Title: RHTO_01534 – PH domain containing protein in Rhodotorula toruloides

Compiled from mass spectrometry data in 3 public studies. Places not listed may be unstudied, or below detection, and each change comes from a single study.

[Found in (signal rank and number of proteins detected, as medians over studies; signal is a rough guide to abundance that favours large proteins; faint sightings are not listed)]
- cultured cells [no. 180 of 2800 (3 studies, 170 to 720)]

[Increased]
- 120 h stationary phase vs 48 h exponential phase [Rhodotorula toruloides cells grown on xylose in batch bioreactors]: 3.4-fold (n=3)
- 168 h late stationary phase vs 48 h exponential phase [Rhodotorula toruloides cells grown on xylose in batch bioreactors]: 4-fold (n=3)